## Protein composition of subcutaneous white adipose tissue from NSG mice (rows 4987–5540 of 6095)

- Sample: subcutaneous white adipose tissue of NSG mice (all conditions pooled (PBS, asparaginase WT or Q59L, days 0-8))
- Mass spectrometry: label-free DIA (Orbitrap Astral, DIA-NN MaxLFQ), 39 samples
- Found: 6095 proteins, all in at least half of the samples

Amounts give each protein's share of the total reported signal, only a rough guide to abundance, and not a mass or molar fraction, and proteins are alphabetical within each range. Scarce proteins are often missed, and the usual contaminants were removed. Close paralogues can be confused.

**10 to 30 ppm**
Gene name,Protein name
Abcb6,ATP-binding cassette sub-family B member 6
Abhd3,Phospholipase ABHD3
Abitram,Protein Abitram
Adap1,ArfGAP with dual PH domains 1
Adap2,Arf-GAP with dual PH domain-containing protein 2
Aftph,Aftiphilin
Ahctf1,Protein ELYS
Aldh1b1,"Aldehyde dehydrogenase X, mitochondrial"
Anapc5,Anaphase-promoting complex subunit 5
Ap4s1,AP-4 complex subunit sigma-1
Arfip2,Arfaptin-2
Arhgap21,Rho GTPase-activating protein 21
Arhgap26,Rho GTPase-activating protein 26
Arl4a,ADP-ribosylation factor-like protein 4A
Arl6ip4,ADP-ribosylation factor-like protein 6-interacting protein 4
Arrdc1,Arrestin domain-containing protein 1
Asap2,"Arf-GAP with SH3 domain, ANK repeat and PH domain-containing protein 2"
Atg9a,Autophagy-related protein 9A
Axl,Tyrosine-protein kinase receptor UFO
Bin3,Bridging integrator 3
Bnip2,BCL2/adenovirus E1B 19 kDa protein-interacting protein 2
Brix1,Ribosome biogenesis protein BRX1 homolog
Btf3l4,Transcription factor BTF3 homolog 4
Bysl,Bystin
C2cd2,C2 domain-containing protein 2
Cand2,Cullin-associated NEDD8-dissociated protein 2
Ccdc186,Coiled-coil domain-containing protein 186
Ccdc88a,Girdin
Cdc26,Anaphase-promoting complex subunit CDC26
Cdh16,Cadherin-16
Cdh2,Cadherin-2
Cdo1,Cysteine dioxygenase type 1
Celf1,CUGBP Elav-like family member 1
Celsr3,Cadherin EGF LAG seven-pass G-type receptor 3
Cep250,Centrosome-associated protein CEP250
Cfap20,Cilia- and flagella-associated protein 20
Cfap36,Cilia- and flagella-associated protein 36
Chst14,Carbohydrate sulfotransferase 14
Ciao3,Cytosolic iron-sulfur assembly component 3
Clcn3,H(+)/Cl(-) exchange transporter 3
Clec11a,C-type lectin domain family 11 member A
Cog8,Conserved oligomeric Golgi complex subunit 8
Colec12,Collectin-12
Cox16,"Cytochrome c oxidase assembly protein COX16 homolog, mitochondrial"
Cox18,"Cytochrome c oxidase assembly protein COX18, mitochondrial"
Cox19,Cytochrome c oxidase assembly protein COX19
Crisp1,Cysteine-rich secretory protein 1
Crtc2,CREB-regulated transcription coactivator 2
Crybb1,Beta-crystallin B1
Csnk1e,Casein kinase I isoform epsilon
Ctso,Cathepsin O
Cyth4,Cytohesin-4
Dctpp1,dCTP pyrophosphatase 1
Dennd6a,Protein DENND6A
Dhrsx,Polyprenol dehydrogenase
Dhx8,ATP-dependent RNA helicase DHX8
Dip2a,Disco-interacting protein 2 homolog A
Dnaaf5,Dynein axonemal assembly factor 5
Dph5,Diphthine methyl ester synthase
Dus2,tRNA-dihydrouridine(20) synthase [NAD(P)+]-like
Eef1akmt2,EEF1A lysine methyltransferase 2
Eif4ebp2,Eukaryotic translation initiation factor 4E-binding protein 2
Elp4,Elongator complex protein 4
Emg1,Ribosomal RNA small subunit methyltransferase NEP1
Enah,Protein enabled homolog
Ep400,E1A-binding protein p400
Epg5,Ectopic P granules protein 5 homolog
Ephb2,Ephrin type-B receptor 2
Ergic2,Endoplasmic reticulum-Golgi intermediate compartment protein 2
Extl3,Exostosin-like 3
Fbn2,Fibrillin-2
Fdx2,"Ferredoxin-2, mitochondrial"
Fen1,Flap endonuclease 1
Fgf2,Fibroblast growth factor 2
Fn3k,Fructosamine-3-kinase
Foxred1,FAD-dependent oxidoreductase domain-containing protein 1
Fpgt,Fucose-1-phosphate guanylyltransferase
Gabarapl2,Gamma-aminobutyric acid receptor-associated protein-like 2
Garre1,Granule associated Rac and RHOG effector 1
Gatad2a,Transcriptional repressor p66 alpha
Gemin5,Gem-associated protein 5
Gga3,ADP-ribosylation factor-binding protein GGA3
Gigyf1,GRB10-interacting GYF protein 1
Glcci1,Glucocorticoid-induced transcript 1 protein
Gldc,"Glycine dehydrogenase (decarboxylating), mitochondrial"
Gngt2,Guanine nucleotide-binding protein G(I)/G(S)/G(O) subunit gamma-T2
Gpatch11,G patch domain-containing protein 11
Gramd4,GRAM domain-containing protein 4
Gtf2e1,General transcription factor IIE subunit 1
Hddc3,"Guanosine-3',5'-bis(diphosphate) 3'-pyrophosphohydrolase MESH1"
Heatr5b,HEAT repeat-containing protein 5B
Hid1,Protein HID1
Ift25,Intraflagellar transport protein 25 homolog
Igf2bp2,Insulin-like growth factor 2 mRNA-binding protein 2
Ilkap,Integrin-linked kinase-associated serine/threonine phosphatase 2C
Inpp5b,"Type II inositol 1,4,5-trisphosphate 5-phosphatase"
Inpp5f,Phosphatidylinositide phosphatase SAC2
Kctd17,Potassium channel tetramerisation domain containing 17
Kdm3b,Lysine-specific demethylase 3B
Kifap3,Kinesin-associated protein 3
Kifbp,KIF-binding protein
Kirrel1,Kin of IRRE-like protein 1
Ksr1,Kinase suppressor of Ras 1
Las1l,Ribosomal biogenesis protein LAS1L
Lgals8,Galectin-8
Man2a2,Alpha-mannosidase 2x
Map3k4,Mitogen-activated protein kinase kinase kinase 4
Map3k7,Mitogen-activated protein kinase kinase kinase 7
Mast4,Microtubule-associated serine/threonine-protein kinase 4
Matn2,Matrilin-2
Mcm6,DNA replication licensing factor MCM6
Mettl3,N(6)-adenosine-methyltransferase catalytic subunit METTL3
Mfsd5,Molybdate-anion transporter
Mknk1,MAP kinase-interacting serine/threonine-protein kinase 1
Mmp3,Stromelysin-1
Mrpl17,Large ribosomal subunit protein bL17m
Mrps11,Small ribosomal subunit protein uS11m
Mst1,Hepatocyte growth factor-like protein
Mta1,Metastasis-associated protein MTA1
Myoz1,Myozenin-1
Myzap,Myocardial zonula adherens protein
Ncdn,Neurochondrin
Ncor2,Nuclear receptor corepressor 2
Ndufaf5,"Arginine-hydroxylase NDUFAF5, mitochondrial"
Nme4,"Nucleoside diphosphate kinase, mitochondrial"
Notch2,Neurogenic locus notch homolog protein 2
Nsun6,tRNA (cytosine(72)-C(5))-methyltransferase NSUN6
Obsl1,Obscurin-like protein 1
Ophn1,Oligophrenin-1
P2rx7,P2X purinoceptor 7
Pak1ip1,p21-activated protein kinase-interacting protein 1
Pam,Peptidyl-glycine alpha-amidating monooxygenase
Pde4d,"3',5'-cyclic-AMP phosphodiesterase 4D"
Pdzd8,PDZ domain-containing protein 8
Pelo,Protein pelota homolog
Pgap1,GPI inositol-deacylase
Piezo1,Piezo-type mechanosensitive ion channel component 1
Pigo,"GPI ethanolamine phosphate transferase 3, catalytic subunit"
Pik3c2a,Phosphatidylinositol 4-phosphate 3-kinase C2 domain-containing subunit alpha
Pld2,Phospholipase D2
Plekhm1,Pleckstrin homology domain-containing family M member 1
Plpp6,Polyisoprenoid diphosphate/phosphate phosphohydrolase PLPP6
Plrg1,Pleiotropic regulator 1
Pmm1,Phosphomannomutase 1
Pold2,DNA polymerase delta subunit 2
Ppip5k1,Inositol hexakisphosphate and diphosphoinositol-pentakisphosphate kinase 1
Ppip5k2,Inositol hexakisphosphate and diphosphoinositol-pentakisphosphate kinase 2
Ppp1r37,Protein phosphatase 1 regulatory subunit 37
Prkca,Protein kinase C alpha type
Proc,Vitamin K-dependent protein C
Q9D9H8,Mitochondrial protein C2orf69 homolog
Qrich1,Transcriptional regulator QRICH1
Rab29,Ras-related protein Rab-7L1
Rab43,Ras-related protein Rab-43
Ralgapa1,Ral GTPase-activating protein subunit alpha-1
Rasa4,Ras GTPase-activating protein 4
Rasgrf2,Ras-specific guanine nucleotide-releasing factor 2
Rasl12,Ras-like protein family member 12
Rbm15,RNA-binding protein 15
Recql,ATP-dependent DNA helicase Q1
Reep3,Receptor expression-enhancing protein 3
Rel,Proto-oncogene c-Rel
Rit1,GTP-binding protein Rit1
Rps17,Small ribosomal subunit protein eS17
Rsl1d1,Ribosomal L1 domain-containing protein 1
Rsrc2,Arginine/serine-rich coiled-coil protein 2
Rufy2,RUN and FYVE domain-containing protein 2
Rxra,Retinoic acid receptor RXR-alpha
Samd4b,Protein Smaug homolog 2
Saxo4,Stabilizer of axonemal microtubules 4
Sbf2,Myotubularin-related protein 13
Scaf1,"Splicing factor, arginine/serine-rich 19"
Scg5,Neuroendocrine protein 7B2
Scgb1b11,ABPA11_a18
Scgb2b2,Secretoglobin family 2B member 2
Sh3gl3,Endophilin-A3
Sike1,Suppressor of IKBKE 1
Slc30a5,Proton-coupled zinc antiporter SLC30A5
Slc30a6,Zinc transporter 6
Smpd4,Sphingomyelin phosphodiesterase 4
Snrpc,U1 small nuclear ribonucleoprotein C
Specc1,Cytospin-B
Srl,Sarcalumenin
Stat2,Signal transducer and activator of transcription 2
Tbc1d24,TBC1 domain family member 24
Tdrd3,Tudor domain-containing protein 3
Tdrkh,Tudor and KH domain-containing protein
Tgfbr2,TGF-beta receptor type-2
Tle5,TLE family member 5
Tmem186,Transmembrane protein 186
Tmem214,Transmembrane protein 214
Tmem30a,Cell cycle control protein 50A
Trim2,Tripartite motif-containing protein 2
Trim65,E3 ubiquitin-protein ligase TRIM65
Tsen34,tRNA-splicing endonuclease subunit Sen34
Ttc5,Tetratricopeptide repeat protein 5
Tut7,Terminal uridylyltransferase 7
Txnrd3,Thioredoxin reductase 3
Ubac2,Ubiquitin-associated domain-containing protein 2
Ubap2,Ubiquitin-associated protein 2
Ubp1,Upstream-binding protein 1
Ubr2,E3 ubiquitin-protein ligase UBR2
Unc119,Protein unc-119 homolog A
Upf3b,UPF3 regulator of nonsense transcripts homolog B (yeast)
Uqcc2,Ubiquinol-cytochrome c reductase complex assembly factor 2
Vav1,Proto-oncogene vav
Wdr41,WD repeat-containing protein 41
Wdr47,WD repeat-containing protein 47
Wdr70,WD repeat-containing protein 70
Wdr82,WD repeat-containing protein 82
Ybx2,Y-box-binding protein 2
Yipf6,Protein YIPF6
Yod1,Ubiquitin thioesterase OTU1
Zfand2b,AN1-type zinc finger protein 2B
Zfyve1,Zinc finger FYVE domain-containing protein 1
Znf598,E3 ubiquitin-protein ligase ZNF598
Zranb2,Zinc finger Ran-binding domain-containing protein 2
Zw10,Centromere/kinetochore protein zw10 homolog

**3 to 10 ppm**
Gene name,Protein name
Aars2,"Alanine--tRNA ligase, mitochondrial"
Abcc10,ATP-binding cassette sub-family C member 10
Acsbg1,Long-chain-fatty-acid--CoA ligase ACSBG1
Acvrl1,Activin receptor type-1-like
Adam23,Disintegrin and metalloproteinase domain-containing protein 23
Adamtsl5,ADAMTS-like 5
Adarb1,Double-stranded RNA-specific editase 1
Adgrg2,Adhesion G-protein coupled receptor G2
Afap1l2,Actin filament-associated protein 1-like 2
Akr1c18,Aldo-keto reductase family 1 member C18
Akr1c19,"Aldo-keto reductase family 1, member C19"
Alas1,"5-aminolevulinate synthase, non-specific, mitochondrial"
Alg3,"Dol-P-Man:Man(5)GlcNAc(2)-PP-Dol alpha-1,3-mannosyltransferase"
Amdhd1,Probable imidazolonepropionase
Amot,Angiomotin
Amotl2,Angiomotin-like protein 2
Ankib1,Ankyrin repeat and IBR domain-containing protein 1
Ankrd40,Ankyrin repeat domain-containing protein 40
Ankzf1,tRNA endonuclease ANKZF1
Ap4e1,AP-4 complex subunit epsilon-1
Apba1,Amyloid-beta A4 precursor protein-binding family A member 1
Apoc4,Apolipoprotein C-IV
Arel1,Apoptosis-resistant E3 ubiquitin protein ligase 1
Arhgap10,Rho GTPase-activating protein 10
Arhgap32,Rho GTPase-activating protein 32
Arhgef10l,Rho guanine nucleotide exchange factor 10-like protein
Atg2b,Autophagy-related protein 2 homolog B
Atp11b,Phospholipid-transporting ATPase IF
Atp6v0a2,V-type proton ATPase 116 kDa subunit a 2
Atp7a,Copper-transporting ATPase 1
Avl9,Late secretory pathway protein AVL9 homolog
B3galt6,"Beta-1,3-galactosyltransferase 6"
Bad,Bcl2-associated agonist of cell death
Bcl9l,B-cell CLL/lymphoma 9-like protein
Bet1,BET1 homolog
Bfar,Bifunctional apoptosis regulator
Bloc1s6,Biogenesis of lysosome-related organelles complex 1 subunit 6
Bltp2,Bridge-like lipid transfer protein family member 2
Bltp3a,Bridge-like lipid transfer protein family member 3A
Borcs7,BLOC-1-related complex subunit 7
Brd2,Bromodomain-containing protein 2
Btk,Tyrosine-protein kinase BTK
Cacna1g,Voltage-dependent T-type calcium channel subunit alpha
Cadm2,Cell adhesion molecule 2
Calcrl,Calcitonin gene-related peptide type 1 receptor
Camsap1,Calmodulin-regulated spectrin-associated protein 1
Camsap2,Calmodulin-regulated spectrin-associated protein 2
Capn7,Calpain-7
Ccdc69,Coiled-coil domain-containing protein 69
Ccdc86,Coiled-coil domain-containing protein 86
Cdc123,Translation initiation factor eIF2 assembly protein
Cdk13,Cyclin-dependent kinase 13
Cdk17,Cyclin-dependent kinase 17
Cdr2l,Cerebellar degeneration-related protein 2-like
Cebpa,CCAAT/enhancer-binding protein alpha
Chp2,Calcineurin B homologous protein 2
Chst12,Carbohydrate sulfotransferase 12
Churc1,Protein Churchill
Cmah,Cytidine monophosphate-N-acetylneuraminic acid hydroxylase
Cnot10,CCR4-NOT transcription complex subunit 10
Cnot7,CCR4-NOT transcription complex subunit 7
Cntn1,Contactin-1
Cpne6,Copine-6
Crybg1,Crystallin beta-gamma domain containing 1
Crybg3,Beta/gamma crystallin domain-containing protein 3
Csl,Citrate synthase
Cstf2t,Cleavage stimulation factor subunit 2 tau variant
Ctse,Cathepsin E
Cul7,Cullin-7
Cwf19l1,CWF19-like protein 1
Cyld,Ubiquitin carboxyl-terminal hydrolase CYLD
Dcaf6,DDB1- and CUL4-associated factor 6
Ddx47,Probable ATP-dependent RNA helicase DDX47
Dhcr24,Delta(24)-sterol reductase
Dock8,Dedicator of cytokinesis protein 8
Dpf2,Zinc finger protein ubi-d4
Dusp22,Dual specificity protein phosphatase 22
Dvl2,Segment polarity protein dishevelled homolog DVL-2
Eed,Polycomb protein EED
Efemp2,EGF-containing fibulin-like extracellular matrix protein 2
Ehbp1,EH domain-binding protein 1
Eif2b1,Translation initiation factor eIF2B subunit alpha
Epb41l5,Band 4.1-like protein 5
Epm2a,Laforin
Erg,Transcriptional regulator ERG
Ero1b,ERO1-like protein beta
Exoc6,Exocyst complex component 6
Exosc6,Exosome complex component MTR3
F8a1,40-kDa huntingtin-associated protein
F9,Coagulation factor IX
Fam98a,Protein FAM98A
Fbxo7,F-box only protein 7
Fbxw11,F-box/WD repeat-containing protein 11
Fbxw8,F-box/WD repeat-containing protein 8
Ferry3,FERRY endosomal RAB5 effector complex subunit 3
Fez2,Fasciculation and elongation protein zeta-2
Fgd2,"FYVE, RhoGEF and PH domain-containing protein 2"
Fibp,Acidic fibroblast growth factor intracellular-binding protein
Fmc1,Protein FMC1 homolog
Fndc3b,Fibronectin type III domain-containing protein 3B
Fut8,"Alpha-(1,6)-fucosyltransferase"
Gab2,GRB2-associated-binding protein 2
Gabarapl1,Gamma-aminobutyric acid receptor-associated protein-like 1
Gan,Gigaxonin
Gdap2,Ganglioside-induced differentiation-associated protein 2
Ggps1,Geranylgeranyl pyrophosphate synthase
Glmn,Glomulin
Gm12250,Interferon-gamma-inducible GTPase 10
Gnl2,Nucleolar GTP-binding protein 2
Gprc5c,G-protein coupled receptor family C group 5 member C
Gpx8,Probable glutathione peroxidase 8
Gtf3c5,General transcription factor 3C polypeptide 5
Gucy1a2,Guanylate cyclase soluble subunit alpha-2
Guf1,"Translation factor Guf1, mitochondrial"
Hax1,HCLS1-associated protein X-1
Hdac4,Histone deacetylase 4
Hdac7,Histone deacetylase 7
Hectd4,HECT domain E3 ubiquitin protein ligase 4
Helb,DNA helicase B
Herc1,HECT-type E3 ubiquitin transferase
Herc2,E3 ubiquitin-protein ligase HERC2
Hmbox1,Homeobox-containing protein 1
Hps3,BLOC-2 complex member HPS3
Hrc,Histidine rich calcium binding protein
Hsd17b7,3-keto-steroid reductase/17-beta-hydroxysteroid dehydrogenase 7
Hspb7,Heat shock protein beta-7
Htra1,Serine protease HTRA1
Ifit2,Interferon-induced protein with tetratricopeptide repeats 2
Ifrd1,Interferon-related developmental regulator 1
Ift140,Intraflagellar transport protein 140 homolog
Ift74,Intraflagellar transport protein 74 homolog
Inpp4a,Inositol polyphosphate-4-phosphatase type I A
Inpp4b,"Type II inositol 3,4-bisphosphate 4-phosphatase"
IntS13,Integrator complex subunit 13
Ip6k1,Inositol hexakisphosphate kinase 1
Itpk1,Inositol-tetrakisphosphate 1-kinase
Kat7,Histone acetyltransferase KAT7
Kdr,Vascular endothelial growth factor receptor 2
Kiaa1671,Uncharacterized protein KIAA1671
Kidins220,Kinase D-interacting substrate of 220 kDa
Kif1a,Kinesin-like protein KIF1A
Klhl22,Kelch-like protein 22
Lats1,Serine/threonine-protein kinase LATS1
Lbh,Protein LBH
Ldlrap1,Low density lipoprotein receptor adapter protein 1
Lrrc8d,Volume-regulated anion channel subunit LRRC8D
Lsg1,Large subunit GTPase 1 homolog
Ltbp3,Latent-transforming growth factor beta-binding protein 3
Ltn1,E3 ubiquitin-protein ligase listerin
Ltv1,Protein LTV1 homolog
Lyar,Cell growth-regulating nucleolar protein
Mag,Myelin-associated glycoprotein
Maged1,Melanoma-associated antigen D1
Magi3,"Membrane-associated guanylate kinase, WW and PDZ domain-containing protein 3"
Map3k5,Mitogen-activated protein kinase kinase kinase 5
Map7,Ensconsin
Mapda,N6-Methyl-AMP deaminase
Mars2,"Methionine--tRNA ligase, mitochondrial"
Mcat,"Malonyl-CoA-acyl carrier protein transacylase, mitochondrial"
Mcf2l,Guanine nucleotide exchange factor DBS
Med1,Mediator of RNA polymerase II transcription subunit 1
Med15,Mediator of RNA polymerase II transcription subunit 15
Med4,Mediator of RNA polymerase II transcription subunit 4
Mef2d,Myocyte-specific enhancer factor 2D
Mettl13,eEF1A lysine and N-terminal methyltransferase
Mmp14,Matrix metalloproteinase-14
Mras,Ras-related protein M-Ras
Mrpl20,Large ribosomal subunit protein bL20m
Mrpl48,Large ribosomal subunit protein mL48
Mst1r,Macrophage-stimulating protein receptor
Mtg1,Mitochondrial ribosome-associated GTPase 1
Mthfr,Methylenetetrahydrofolate reductase (NADPH)
Mtmr10,Myotubularin-related protein 10
Mtrf1l,"Peptide chain release factor 1-like, mitochondrial"
Mtrr,Methionine synthase reductase
Mtx3,Metaxin
Myo19,Unconventional myosin-XIX
Myo1f,Unconventional myosin-If
Naa16,"N-alpha-acetyltransferase 16, NatA auxiliary subunit"
Nadsyn1,Glutamine-dependent NAD(+) synthetase
Nbeal1,Neurobeachin like 1
Nfkbib,NF-kappa-B inhibitor beta
Nipbl,Nipped-B-like protein
Nme7,Nucleoside diphosphate kinase homolog 7
Nod1,Nucleotide-binding oligomerization domain-containing protein 1
Nrcam,Neuronal cell adhesion molecule
Nrp2,Neuropilin-2
Nt5dc1,5'-nucleotidase domain-containing protein 1
Nub1,NEDD8 ultimate buster 1
Nup188,Nucleoporin NUP188
Ogdhl,"2-oxoglutarate dehydrogenase-like, mitochondrial"
Osbp2,Oxysterol-binding protein 2
Pak1,Serine/threonine-protein kinase PAK 1
Patl1,Protein PAT1 homolog 1
Pde1b,"Dual specificity calcium/calmodulin-dependent 3',5'-cyclic nucleotide phosphodiesterase 1B"
Pde8a,"High affinity cAMP-specific and IBMX-insensitive 3',5'-cyclic phosphodiesterase 8A"
Pex12,Peroxisome assembly protein 12
Pex2,Peroxisome biogenesis factor 2
Pex26,Peroxisome assembly protein 26
Phc3,Polyhomeotic-like protein 3
Phf24,PHD finger protein 24
Phka1,"Phosphorylase b kinase regulatory subunit alpha, skeletal muscle isoform"
Pigw,Glucosaminyl-phosphatidylinositol-acyltransferase PIGW
Pik3ap1,Phosphoinositide 3-kinase adapter protein 1
Pik3ca,"Phosphatidylinositol 4,5-bisphosphate 3-kinase catalytic subunit alpha isoform"
Pip5k1a,Phosphatidylinositol 4-phosphate 5-kinase type-1 alpha
Pira12,Paired-Ig-like receptor A12
Pisd,"Phosphatidylserine decarboxylase proenzyme, mitochondrial"
Pkd2,Polycystin-2
Pkp2,Plakophilin-2
Plcd3,"1-phosphatidylinositol 4,5-bisphosphate phosphodiesterase delta-3"
Plekha1,Pleckstrin homology domain-containing family A member 1
Plekhg3,Pleckstrin homology domain-containing family G member 3
Plekhg5,Pleckstrin homology domain-containing family G member 5
Plxna4,Plexin-A4
Pogz,Pogo transposable element with ZNF domain
Polr2g,DNA-directed RNA polymerase II subunit RPB7
Polr3f,DNA-directed RNA polymerase III subunit RPC6
Pom121,Nuclear envelope pore membrane protein POM 121
Pop1,"Processing of 1, ribonuclease P/MRP family, (S. cerevisiae)"
Ppil4,Peptidyl-prolyl cis-trans isomerase-like 4
Ppp1r10,Serine/threonine-protein phosphatase 1 regulatory subunit 10
Ppp6r2,Serine/threonine-protein phosphatase 6 regulatory subunit 2
Prkab2,5'-AMP-activated protein kinase subunit beta-2
Prkch,Protein kinase C eta type
Prpf38a,Pre-mRNA-splicing factor 38A
Prpf38b,Pre-mRNA-splicing factor 38B
Ptpn14,Tyrosine-protein phosphatase non-receptor type 14
Ptprs,Receptor-type tyrosine-protein phosphatase S
Pum2,Pumilio homolog 2
Pum3,Pumilio homolog 3
Pwp2,Periodic tryptophan protein 2 homolog
Pxk,PX domain-containing protein kinase-like protein
Q9CRC3,UPF0235 protein C15orf40 homolog
Rab38,Ras-related protein Rab-38
Rab44,Ras-related protein Rab-44
Rabgap1l,Rab GTPase-activating protein 1-like
Rae1,mRNA export factor
Rapgef3,Rap guanine nucleotide exchange factor 3
Rasal2,RAS protein activator like 2
Rc3h1,Roquin-1
Reck,Reversion-inducing cysteine-rich protein with Kazal motifs
Rem1,GTP-binding protein REM 1
Rftn1,Raftlin
Rhag,Ammonium transporter Rh type A
Rmnd5a,E3 ubiquitin-protein ligase RMND5A
Rprd2,Regulation of nuclear pre-mRNA domain-containing protein 2
Rps6ka4,Ribosomal protein S6 kinase alpha-4
Rpusd3,Mitochondrial mRNA pseudouridine synthase Rpusd3
Rrp1b,Ribosomal RNA processing protein 1 homolog B
Rsf1,Remodeling and spacing factor 1
Rtp4,Receptor-transporting protein 4
Scarf2,Scavenger receptor class F member 2
Sdhaf1,"Succinate dehydrogenase assembly factor 1, mitochondrial"
Selenoh,Selenoprotein H
Selp,P-selectin
Sema4b,Semaphorin-4B
Sema7a,Semaphorin-7A
Serpina3i,"Serine (or cysteine) peptidase inhibitor, clade A, member 3I"
Sgpp1,Sphingosine-1-phosphate phosphatase 1
Sh3bp4,SH3 domain-binding protein 4
Shoc2,Leucine-rich repeat protein SHOC-2
Slc2a3,"Solute carrier family 2, facilitated glucose transporter member 3"
Slc44a2,Choline transporter-like protein 2
Slc4a7,Sodium bicarbonate cotransporter 3
Slc7a6os,Probable RNA polymerase II nuclear localization protein SLC7A6OS
Slc9a9,Sodium/hydrogen exchanger 9
Slco2a1,Solute carrier organic anion transporter family member 2A1
Smpdl3b,Acid sphingomyelinase-like phosphodiesterase 3b
Smug1,Single-strand selective monofunctional uracil DNA glycosylase
Smyd2,N-lysine methyltransferase SMYD2
Snx11,Sorting nexin-11
Sorl1,Sortilin-related receptor
Spen,Msx2-interacting protein
Srek1,Splicing regulatory glutamine/lysine-rich protein 1
Srpx2,Sushi repeat-containing protein SRPX2
Ssbp2,Single-stranded DNA-binding protein 2
Stard7,"StAR-related lipid transfer protein 7, mitochondrial"
Stx2,Syntaxin-2
Sugp2,SURP and G-patch domain-containing protein 2
Sumf1,Formylglycine-generating enzyme
Svep1,"Sushi, von Willebrand factor type A, EGF and pentraxin domain-containing protein 1"
Swi5,DNA repair protein SWI5 homolog
Syt1,Synaptotagmin-1
Tagln3,Transgelin-3
Tbc1d2,TBC1 domain family member 2A
Tbc1d20,TBC1 domain family member 20
Tbc1d22a,TBC1 domain family member 22A
Tek,Angiopoietin-1 receptor
Terf2,Telomeric repeat-binding factor 2
Tfcp2,Alpha-globin transcription factor CP2
Tfeb,Transcription factor EB
Tgfbr1,TGF-beta receptor type-1
Thnsl2,Threonine synthase-like 2
Thyn1,Thymocyte nuclear protein 1
Timm29,Mitochondrial import inner membrane translocase subunit Tim29
Tmem222,Transmembrane protein 222
Tmem63a,Mechanosensitive cation channel TMEM63A
Trafd1,TRAF-type zinc finger domain-containing protein 1
Trim26,Tripartite motif-containing protein 26
Trmt6,tRNA (adenine(58)-N(1))-methyltransferase non-catalytic subunit TRM6
Tsc1,Hamartin
Tsr1,Pre-rRNA-processing protein TSR1 homolog
Ttc33,Tetratricopeptide repeat protein 33
Ttl,Tubulin--tyrosine ligase
Tuba8,Tubulin alpha-8 chain
Tubb1,Tubulin beta-1 chain
Tysnd1,Peroxisomal leader peptide-processing protease
Ube2f,NEDD8-conjugating enzyme UBE2F
Ubxn4,UBX domain-containing protein 4
Upf2,Regulator of nonsense transcripts 2
Uqcc6,Ubiquinol-cytochrome c reductase complex assembly factor 6
Ushbp1,Harmonin-binding protein USHBP1
Usp6nl,USP6 N-terminal-like protein
Uxs1,UDP-glucuronic acid decarboxylase 1
Vit,Vitrin
Vmac,Vimentin-type intermediate filament-associated coiled-coil protein
Vps37b,Vacuolar protein sorting-associated protein 37B
Washc3,WASH complex subunit 3
Wdfy4,WD repeat- and FYVE domain-containing protein 4
Wdr4,tRNA (guanine-N(7)-)-methyltransferase non-catalytic subunit WDR4
Wdr55,WD repeat-containing protein 55
Wdr73,Integrator complex assembly factor WDR73
Wfs1,Wolframin
Wiz,Protein Wiz
Wls,Protein wntless homolog
Wwox,WW domain-containing oxidoreductase
Wwp2,NEDD4-like E3 ubiquitin-protein ligase WWP2
Xirp1,Xin actin-binding repeat-containing protein 1
Ythdc2,3'-5' RNA helicase YTHDC2
Ythdf2,YTH domain-containing family protein 2
Zdhhc17,Palmitoyltransferase ZDHHC17
Zfand1,AN1-type zinc finger protein 1
Zftraf1,Zinc finger TRAF-type-containing protein 1
Zfyve16,Zinc finger FYVE domain-containing protein 16
Znf703,Zinc finger protein 703